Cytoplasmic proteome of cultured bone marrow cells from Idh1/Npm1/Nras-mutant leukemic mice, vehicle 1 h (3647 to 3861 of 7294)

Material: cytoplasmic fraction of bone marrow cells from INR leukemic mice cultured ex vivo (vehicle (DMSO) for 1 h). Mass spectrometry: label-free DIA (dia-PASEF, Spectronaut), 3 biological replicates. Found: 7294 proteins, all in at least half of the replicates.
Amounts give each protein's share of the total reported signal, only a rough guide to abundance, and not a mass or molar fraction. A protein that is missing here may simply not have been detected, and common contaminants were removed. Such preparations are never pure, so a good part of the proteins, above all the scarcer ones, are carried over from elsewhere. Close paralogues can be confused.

- Eif4ebp1, Eukaryotic translation initiation factor 4E-binding protein 1: 20 ppm, usual location: cytoplasm and nucleus
- Ptpn9, Tyrosine-protein phosphatase non-receptor type 9: 20 ppm, usual location: cytoplasm
- Ccnb2, G2/mitotic-specific cyclin-B2: 20 ppm
- Cuedc2, CUE domain-containing protein 2: 20 ppm, usual location: cytoplasm and nucleus
- Mlf2, Myeloid leukemia factor 2: 20 ppm, usual location: cytoplasm and nucleus
- Helz, Probable helicase with zinc finger domain: 20 ppm, usual location: nucleus
- Adam10, Disintegrin and metalloproteinase domain-containing protein 10: 20 ppm, usual location: cell membrane and Golgi
- Fam120c, Constitutive coactivator of PPAR-gamma-like protein 2: 20 ppm
- Aagab, Alpha- and gamma-adaptin-binding protein p34: 20 ppm, usual location: cytoplasm and cytosol
- Arfgap1, ADP-ribosylation factor GTPase-activating protein 1: 20 ppm, usual location: cytoplasm and Golgi
- Pop4, Ribonuclease P protein subunit p29: 20 ppm, usual location: nucleus and nucleolus
- Crtc3, CREB-regulated transcription coactivator 3: 20 ppm, usual location: nucleus and cytoplasm
- Pcnt, Pericentrin: 20 ppm, usual location: cytoplasm and cytoskeleton
- Sh3bp2, SH3 domain-binding protein 2: 20 ppm
- Ints10, Integrator complex subunit 10: 20 ppm, usual location: nucleus
- Dnajc21, DnaJ homolog subfamily C member 21: 20 ppm, usual location: cytoplasm and nucleus
- Map3k6, Mitogen-activated protein kinase kinase kinase 6: 20 ppm
- Chchd2, Coiled-coil-helix-coiled-coil-helix domain-containing protein 2: 20 ppm, usual location: nucleus and mitochondrion
- Zc3h11a, Zinc finger CCCH domain-containing protein 11A: 20 ppm, usual location: nucleus
- Asnsd1, Asparagine synthetase domain-containing protein 1: 20 ppm
- Ddx56, Probable ATP-dependent RNA helicase DDX56: 20 ppm, usual location: nucleus and nucleolus
- Atg2b, Autophagy-related protein 2 homolog B: 20 ppm, usual location: preautophagosomal structure membrane and lipid droplet
- Cnot11, CCR4-NOT transcription complex subunit 11: 20 ppm, usual location: cytoplasm and nucleus
- Dicer1, Endoribonuclease Dicer: 20 ppm, usual location: cytoplasm
- Tdp1, Tyrosyl-DNA phosphodiesterase 1: 20 ppm, usual location: nucleus and cytoplasm
- Psen1, Presenilin-1: 20 ppm, usual location: endoplasmic reticulum and Golgi
- Epm2aip1, EPM2A-interacting protein 1: 20 ppm, usual location: endoplasmic reticulum
- Ppm1m, Protein phosphatase 1M: 20 ppm, usual location: nucleus
- Top2b, DNA topoisomerase 2-beta: 20 ppm, usual location: nucleus and nucleolus
- Nab2, NGFI-A-binding protein 2: 20 ppm, usual location: nucleus
- Phf8, Histone lysine demethylase PHF8: 20 ppm, usual location: nucleus and nucleolus
- Cd93, Complement component C1q receptor: 20 ppm, usual location: cell membrane
- N4bp1, NEDD4-binding protein 1: 20 ppm, usual location: cytoplasm and cytosol
- Fis1, Mitochondrial fission 1 protein: 20 ppm, usual location: mitochondrion and peroxisome
- Eef2kmt, Protein-lysine N-methyltransferase EEF2KMT: 20 ppm, usual location: cytoplasm
- Pank2, Pantothenate kinase 2, mitochondrial: 20 ppm, usual location: cytoplasm and cytosol
- Itpk1, Inositol-tetrakisphosphate 1-kinase: 20 ppm
- Hps3, BLOC-2 complex member HPS3: 20 ppm, usual location: cytoplasm and cytosol
- Ggps1, Geranylgeranyl pyrophosphate synthase: 20 ppm, usual location: cytoplasm and perinuclear region
- Phb2, Prohibitin-2: 20 ppm, usual location: mitochondrion and cytoplasm
- Pdlim7, PDZ and LIM domain protein 7: 20 ppm, usual location: cytoplasm and cytoskeleton
- Nat9, Alpha/beta-tubulin-N-acetyltransferase 9: 20 ppm
- Tmem167a, Protein kish-A: 20 ppm, usual location: Golgi
- Smc5, Structural maintenance of chromosomes protein 5: 20 ppm, usual location: nucleus and chromosome
- Rer1, Protein RER1: 20 ppm, usual location: Golgi
- Vipas39, Spermatogenesis-defective protein 39 homolog: 20 ppm, usual location: cytoplasm and cytoplasmic vesicle
- Iqcb1, IQ calmodulin-binding motif-containing protein 1: 20 ppm, usual location: cytoplasm and cytoskeleton
- Pilrb2, Paired immunoglobulin-like type 2 receptor beta-2: 20 ppm, usual location: membrane
- Itga4, Integrin alpha-4: 20 ppm, usual location: membrane
- Gps2, G protein pathway suppressor 2: 20 ppm, usual location: nucleus and mitochondrion
- Brms1, Breast cancer metastasis-suppressor 1 homolog: 20 ppm, usual location: nucleus and cytoplasm
- Vps45, Vacuolar protein sorting-associated protein 45: 20 ppm, usual location: Golgi and endosome membrane
- B4galnt1, Beta-1,4 N-acetylgalactosaminyltransferase 1: 20 ppm, usual location: Golgi
- Crip1, Cysteine-rich protein 1: 20 ppm
- Dtnbp1, Dysbindin: 20 ppm, usual location: cytoplasm and cytoplasmic vesicle membrane
- Inpp5f, Phosphatidylinositide phosphatase SAC2: 20 ppm, usual location: membrane and clathrin-coated pit
- Itga1, Integrin alpha-1: 20 ppm, usual location: membrane
- Nup43, Nucleoporin Nup43: 20 ppm, usual location: chromosome and centromere
- Tab2, TGF-beta-activated kinase 1 and MAP3K7-binding protein 2: 20 ppm, usual location: membrane and endosome membrane
- Plch1, 1-phosphatidylinositol 4,5-bisphosphate phosphodiesterase eta-1: 20 ppm, usual location: cytoplasm and membrane
- Dctn6, Dynactin subunit 6: 20 ppm, usual location: cytoplasm and cytoskeleton
- Rpn1, Dolichyl-diphosphooligosaccharide--protein glycosyltransferase subunit 1: 20 ppm, usual location: endoplasmic reticulum
- Jarid2, Protein Jumonji: 20 ppm, usual location: nucleus
- Pacs2, Phosphofurin acidic cluster sorting protein 2: 20 ppm, usual location: endoplasmic reticulum and mitochondrion
- Surf2, Surfeit locus protein 2: 20 ppm
- Rabep1, Rab GTPase-binding effector protein 1: 20 ppm, usual location: cytoplasm and early endosome
- Ube2b, Ubiquitin-conjugating enzyme E2 B: 20 ppm, usual location: cell membrane and nucleus
- Noc4l, Nucleolar complex protein 4 homolog: 20 ppm, usual location: nucleus and nucleolus
- Limd2, LIM domain-containing protein 2: 20 ppm, usual location: cytoplasm and nucleus
- Gsdme, Gasdermin-E: 20 ppm, usual location: cell membrane and cytoplasm
- Ldb1, LIM domain-binding protein 1: 20 ppm, usual location: nucleus
- Ighmbp2, DNA-binding protein SMUBP-2: 20 ppm, usual location: nucleus and cytoplasm
- Map3k1, Mitogen-activated protein kinase kinase kinase 1: 20 ppm
- Tmed5, Transmembrane emp24 domain-containing protein 5: 20 ppm, usual location: endoplasmic reticulum and Golgi
- Fzr1, Fizzy-related protein homolog: 20 ppm
- Wdr33, pre-mRNA 3' end processing protein WDR33: 20 ppm, usual location: nucleus
- Smndc1, Survival of motor neuron-related-splicing factor 30: 20 ppm, usual location: nucleus and cajal body
- Vps37b, Vacuolar protein sorting-associated protein 37B: 20 ppm, usual location: late endosome membrane
- Vps50, Syndetin: 20 ppm, usual location: recycling endosome and membrane
- Gpatch8, G patch domain-containing protein 8: 20 ppm
- Focad, Focadhesin: 20 ppm, usual location: cell junction and focal adhesion
- Scyl1, N-terminal kinase-like protein: 20 ppm, usual location: cytoplasm and cytoskeleton
- Polr1h, DNA-directed RNA polymerase I subunit RPA12: 19 ppm, usual location: nucleus and nucleolus
- Tbp, TATA-box-binding protein: 19 ppm, usual location: nucleus
- Plekhg5, Pleckstrin homology domain-containing family G member 5: 19 ppm, usual location: cytoplasm and perinuclear region
- Phaf1, Phagosome assembly factor 1: 19 ppm, usual location: cytoplasm and preautophagosomal structure
- Rrp1b, Ribosomal RNA processing protein 1 homolog B: 19 ppm, usual location: nucleus and nucleolus
- Znf598, E3 ubiquitin-protein ligase ZNF598: 19 ppm, usual location: cytoplasm and cytosol
- Pik3r5, Phosphoinositide 3-kinase regulatory subunit 5: 19 ppm, usual location: nucleus and cytoplasm
- Sugp1, SURP and G-patch domain-containing protein 1: 19 ppm, usual location: nucleus
- Etfb, Electron transfer flavoprotein subunit beta: 19 ppm, usual location: mitochondrion
- Cnot7, CCR4-NOT transcription complex subunit 7: 19 ppm, usual location: nucleus and cytoplasm
- Otud5, OTU domain-containing protein 5: 19 ppm, usual location: nucleus
- Ripk2, Receptor-interacting serine/threonine-protein kinase 2: 19 ppm, usual location: cytoplasm and cell membrane
- Pank4, 4'-phosphopantetheine phosphatase: 19 ppm, usual location: cytoplasm
- Samd9l, Sterile alpha motif domain-containing protein 9-like: 19 ppm, usual location: early endosome and mitochondrion
- Hmgn2, Non-histone chromosomal protein HMG-17: 19 ppm, usual location: nucleus and cytoplasm
- Mark3, MAP/microtubule affinity-regulating kinase 3: 19 ppm, usual location: cell membrane and cell projection
- Ctc1, CST complex subunit CTC1: 19 ppm, usual location: nucleus and chromosome
- Rrad, GTP-binding protein RAD: 19 ppm, usual location: cell membrane
- Pnisr, Arginine/serine-rich protein PNISR: 19 ppm, usual location: nucleus
- Rcor3, REST corepressor 3: 19 ppm, usual location: nucleus
- Sh2d1b, SH2 domain-containing protein 1B: 19 ppm
- Rab8a, Ras-related protein Rab-8A: 19 ppm, usual location: cell membrane and Golgi
- Tyw5, tRNA wybutosine-synthesizing protein 5: 19 ppm
- Bnip2, BCL2/adenovirus E1B 19 kDa protein-interacting protein 2: 19 ppm, usual location: cytoplasm and perinuclear region
- Sp3, Transcription factor Sp3: 19 ppm, usual location: nucleus and pml body
- Stx5, Syntaxin-5: 19 ppm, usual location: endoplasmic reticulum and Golgi
- Asxl1, Polycomb group protein ASXL1: 19 ppm, usual location: nucleus
- Manf, Mesencephalic astrocyte-derived neurotrophic factor: 19 ppm, usual location: secreted and endoplasmic reticulum
- Ints6, Integrator complex subunit 6: 19 ppm, usual location: nucleus and chromosome
- Nf1, Neurofibromin: 19 ppm, usual location: nucleus and nucleolus
- Gatm, Glycine amidinotransferase, mitochondrial: 19 ppm, usual location: mitochondrion
- Ints7, Integrator complex subunit 7: 19 ppm, usual location: nucleus and chromosome
- Ythdf1, YTH domain-containing family protein 1: 19 ppm, usual location: cytoplasm and p-body
- Zfand5, AN1-type zinc finger protein 5: 19 ppm, usual location: cytoplasm
- Tep1, Telomerase protein component 1: 19 ppm, usual location: nucleus and chromosome
- Kctd21, BTB/POZ domain-containing protein KCTD21: 19 ppm
- Idh2, Isocitrate dehydrogenase [NADP], mitochondrial: 19 ppm, usual location: mitochondrion
- Bloc1s6, Biogenesis of lysosome-related organelles complex 1 subunit 6: 19 ppm, usual location: cytoplasm and membrane
- Mapk8, Mitogen-activated protein kinase 8: 19 ppm, usual location: cytoplasm and nucleus
- Pglyrp1, Peptidoglycan recognition protein 1: 19 ppm, usual location: cytoplasm and secreted
- Slc25a4, ADP/ATP translocase 1: 19 ppm, usual location: mitochondrion and membrane
- Mettl3, N(6)-adenosine-methyltransferase catalytic subunit METTL3: 19 ppm, usual location: nucleus and cytoplasm
- Tcf25, Ribosome quality control complex subunit TCF25: 19 ppm, usual location: nucleus and cytoplasm
- Fkbp7, Peptidyl-prolyl cis-trans isomerase FKBP7: 19 ppm, usual location: endoplasmic reticulum
- Adnp, Activity-dependent neuroprotector homeobox protein: 19 ppm, usual location: nucleus and chromosome
- Ercc2, General transcription and DNA repair factor IIH helicase subunit XPD: 19 ppm, usual location: nucleus and cytoplasm
- Itga5, Integrin alpha-5: 19 ppm, usual location: cell membrane and cell junction
- Nsun6, tRNA (cytosine(72)-C(5))-methyltransferase NSUN6: 19 ppm, usual location: cytoplasm
- Brpf1, Peregrin: 19 ppm, usual location: nucleus and chromosome
- Ythdc1, YTH domain-containing protein 1: 19 ppm, usual location: nucleus
- Ccz1, Vacuolar fusion protein CCZ1 homolog: 19 ppm, usual location: lysosome
- Steep1, STING ER exit protein: 19 ppm, usual location: cytoplasm and endoplasmic reticulum
- Rin2, Ras and Rab interactor 2: 19 ppm, usual location: cytoplasm
- Nudt4, Diphosphoinositol polyphosphate phosphohydrolase 2: 19 ppm, usual location: cytoplasm
- Srgap1, SLIT-ROBO Rho GTPase-activating protein 1: 19 ppm
- Nmd3, 60S ribosomal export protein NMD3: 19 ppm, usual location: cytoplasm and nucleus
- Meaf6, Chromatin modification-related protein MEAF6: 19 ppm, usual location: nucleus and nucleolus
- H2-DMa, Class II histocompatibility antigen, M alpha chain: 19 ppm, usual location: late endosome membrane and lysosome
- Rpp38, Ribonuclease P protein subunit p38: 19 ppm, usual location: nucleus and nucleolus
- Pithd1, PITH domain-containing protein 1: 19 ppm, usual location: cytoplasm
- Mesd, LRP chaperone MESD: 19 ppm, usual location: endoplasmic reticulum
- Ydjc, Carbohydrate deacetylase: 19 ppm
- Camk1, Calcium/calmodulin-dependent protein kinase type 1: 19 ppm, usual location: cytoplasm and nucleus
- Dhx57, Putative ATP-dependent RNA helicase DHX57: 19 ppm
- Ccm2, Cerebral cavernous malformations protein 2 homolog: 19 ppm, usual location: cytoplasm
- Phb1, Prohibitin 1: 19 ppm, usual location: mitochondrion and nucleus
- Gpn1, GPN-loop GTPase 1: 19 ppm, usual location: cytoplasm and nucleus
- Noc2l, Nucleolar complex protein 2 homolog: 19 ppm, usual location: nucleus and nucleoplasm
- Fbxo30, F-box only protein 30: 19 ppm
- Tarbp2, RISC-loading complex subunit TARBP2: 19 ppm, usual location: cytoplasm and perinuclear region
- Dis3l, DIS3-like exonuclease 1: 19 ppm, usual location: cytoplasm
- Chd7, Chromodomain-helicase-DNA-binding protein 7: 19 ppm, usual location: nucleus
- Selenof, Selenoprotein F: 19 ppm, usual location: endoplasmic reticulum
- Cep55, Centrosomal protein of 55 kDa: 19 ppm, usual location: cytoplasm and cytoskeleton
- Pole4, DNA polymerase epsilon subunit 4: 19 ppm, usual location: nucleus
- Stard10, START domain-containing protein 10: 19 ppm, usual location: cell projection and cilium
- Ppfia2, Liprin-alpha-2: 19 ppm, usual location: cytoplasm and cell surface
- Zmym2, Zinc finger MYM-type protein 2: 19 ppm, usual location: nucleus
- Pou2f1, POU domain, class 2, transcription factor 1: 19 ppm, usual location: nucleus
- Gdap2, Ganglioside-induced differentiation-associated protein 2: 19 ppm
- Rbm33, RNA-binding protein 33: 19 ppm, usual location: nucleus and cytoplasm
- Arfip2, Arfaptin-2: 19 ppm, usual location: Golgi
- Ncapg2, Condensin-2 complex subunit G2: 19 ppm, usual location: nucleus
- Ints2, Integrator complex subunit 2: 19 ppm, usual location: nucleus and cytoplasm
- Emc1, ER membrane protein complex subunit 1: 19 ppm, usual location: endoplasmic reticulum
- Atf7, Cyclic AMP-dependent transcription factor ATF-7: 19 ppm, usual location: nucleus and nucleoplasm
- Dyrk1a, Dual specificity tyrosine-phosphorylation-regulated kinase 1A: 19 ppm, usual location: nucleus
- Dcaf11, DDB1- and CUL4-associated factor 11: 19 ppm
- Tgfbi, Transforming growth factor-beta-induced protein ig-h3: 19 ppm, usual location: secreted and extracellular space
- Dennd6a, Protein DENND6A: 18 ppm, usual location: recycling endosome and cytoplasm
- Pwp2, Periodic tryptophan protein 2 homolog: 18 ppm, usual location: nucleus and nucleolus
- Parvb, Beta-parvin: 18 ppm, usual location: cell junction and focal adhesion
- Ssh3, Protein phosphatase Slingshot homolog 3: 18 ppm, usual location: cytoplasm and cytoskeleton
- Ddx54, ATP-dependent RNA helicase DDX54: 18 ppm, usual location: nucleus and nucleolus
- Mia3, Transport and Golgi organization protein 1 homolog: 18 ppm, usual location: endoplasmic reticulum
- Sacs, Sacsin: 18 ppm, usual location: cytoplasm
- Dcaf1, DDB1- and CUL4-associated factor 1: 18 ppm, usual location: cytoplasm and nucleus
- Tbc1d2, TBC1 domain family member 2A: 18 ppm, usual location: cytoplasm and cytoplasmic vesicle
- Atf7ip, Activating transcription factor 7-interacting protein 1: 18 ppm, usual location: nucleus
- Naa16, N-alpha-acetyltransferase 16, NatA auxiliary subunit: 18 ppm
- Lrpap1, Alpha-2-macroglobulin receptor-associated protein: 18 ppm, usual location: rough endoplasmic reticulum lumen and endoplasmic reticulum
- Znhit6, Box C/D snoRNA protein 1: 18 ppm
- Tor1aip2, Torsin-1A-interacting protein 2, isoform IFRG15: 18 ppm
- Ppp1r11, E3 ubiquitin-protein ligase PPP1R11: 18 ppm
- Scamp3, Secretory carrier-associated membrane protein 3: 18 ppm, usual location: membrane
- Gtf3c2, General transcription factor 3C polypeptide 2: 18 ppm, usual location: nucleus
- Klhl13, Kelch-like protein 13: 18 ppm
- Gtf2h4, General transcription factor IIH subunit 4: 18 ppm, usual location: nucleus
- Borcs7, BLOC-1-related complex subunit 7: 18 ppm, usual location: lysosome
- Mier1, Mesoderm induction early response protein 1: 18 ppm, usual location: nucleus
- Actr5, Actin-related protein 5: 18 ppm, usual location: nucleus
- Rmnd5a, E3 ubiquitin-protein ligase RMND5A: 18 ppm, usual location: nucleus and nucleoplasm
- Relb, Transcription factor RelB: 18 ppm, usual location: nucleus and cytoplasm
- Prmt6, Protein arginine N-methyltransferase 6: 18 ppm, usual location: nucleus
- Trmt11, tRNA (guanine(10)-N(2))-methyltransferase TRMT11: 18 ppm, usual location: cytoplasm
- Kyat1, Kynurenine--oxoglutarate transaminase 1: 18 ppm, usual location: cytoplasm and cytosol
- Ilrun, Protein ILRUN: 18 ppm, usual location: cytoplasm and nucleus
- Evi2b, Protein EVI2B: 18 ppm, usual location: membrane
- Cst7, Cystatin-F: 18 ppm, usual location: secreted
- Clpp, ATP-dependent Clp protease proteolytic subunit, mitochondrial: 18 ppm, usual location: mitochondrion
- Myo1d, Unconventional myosin-Id: 18 ppm, usual location: cytoplasm and perikaryon
- Wiz, Protein Wiz: 18 ppm, usual location: nucleus
- Lbh, Protein LBH: 18 ppm, usual location: nucleus and cytoplasm
- Atg4a, Cysteine protease ATG4A: 18 ppm, usual location: cytoplasm
- Cnpy3, Protein canopy homolog 3: 18 ppm, usual location: endoplasmic reticulum
- Oasl1, 2'-5'-oligoadenylate synthase-like protein 1: 18 ppm, usual location: nucleus and nucleolus
- Trip10, Cdc42-interacting protein 4: 18 ppm, usual location: cytoplasm and cytoskeleton
- Atg2a, Autophagy-related protein 2 homolog A: 18 ppm, usual location: preautophagosomal structure membrane and lipid droplet
- Ubap1, Ubiquitin-associated protein 1: 18 ppm, usual location: cytoplasm and cytosol
- Nudt19, Acyl-coenzyme A diphosphatase NUDT19: 18 ppm, usual location: peroxisome
- Dctn5, Dynactin subunit 5: 18 ppm, usual location: cytoplasm and cytoskeleton
- Pccb, Propionyl-CoA carboxylase beta chain, mitochondrial: 18 ppm, usual location: mitochondrion
- Agap3, Arf-GAP with GTPase, ANK repeat and PH domain-containing protein 3: 18 ppm, usual location: cytoplasm